J domain-containing protein (TCDM_06728) in Trypanosoma cruzi

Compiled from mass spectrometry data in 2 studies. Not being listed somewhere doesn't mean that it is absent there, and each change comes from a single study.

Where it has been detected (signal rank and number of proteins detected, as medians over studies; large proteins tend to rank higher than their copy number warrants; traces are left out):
- cultured cells (Trypanosoma cruzi with Rattus norvegicus); #85 of 3100 (1 study)
- cultured cells; #600 of 3400 (2 studies, 360 to 840)

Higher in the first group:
- amastigotes vs epimastigotes [Trypanosoma cruzi Sylvio X10 amastigotes purified from infected H9-C2 cardiomyocyte cultures vs Trypanosoma cruzi Sylvio X10 epimastigotes from axenic culture]: 2.7× (n=4)
- cell-derived trypomastigotes vs epimastigotes [Trypanosoma cruzi Sylvio X10 cell culture-derived trypomastigotes from infected H9-C2 cardiomyocyte cultures vs Trypanosoma cruzi Sylvio X10 epimastigotes from axenic culture]: 2.7× (n=4)